# Toxoplasma gondii TGGT1_237290, Uncharacterized protein

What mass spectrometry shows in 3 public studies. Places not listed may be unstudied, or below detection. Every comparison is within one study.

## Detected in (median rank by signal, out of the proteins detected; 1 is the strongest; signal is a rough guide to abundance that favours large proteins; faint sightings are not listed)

tachyzoites  #1100 of 4800 (2 studies, 870 to 1400)

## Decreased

Toxoplasma gondii GT1 tachyzoites purified from infected human foreskin fibroblast cultures | iron depletion (deferoxamine) vs control | 2.1× (n=3)

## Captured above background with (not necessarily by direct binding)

streptavidin pull-downs of biotinylated proteins from Toxoplasma gondii RH tachyzoites | TgTEP-TurboID vs wild type, 30 min biotin | 16× (n=3)